# Small ribosomal subunit protein uS4 (rpsD), Proteus mirabilis [B4F1K8]

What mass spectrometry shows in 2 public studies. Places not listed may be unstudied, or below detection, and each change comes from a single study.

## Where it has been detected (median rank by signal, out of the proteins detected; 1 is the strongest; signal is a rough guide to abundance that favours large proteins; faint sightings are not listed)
• biofilm (Proteus mirabilis with Escherichia coli with Enterococcus faecalis)  rank 80 of 5700 (1 study)
• biofilm (Proteus mirabilis with Escherichia coli)  rank 78 of 5300 (1 study)
• cultured cells  rank 47 of 1700 (1 study)
• biofilm (Proteus mirabilis with Enterococcus faecalis)  rank 98 of 5000 (1 study)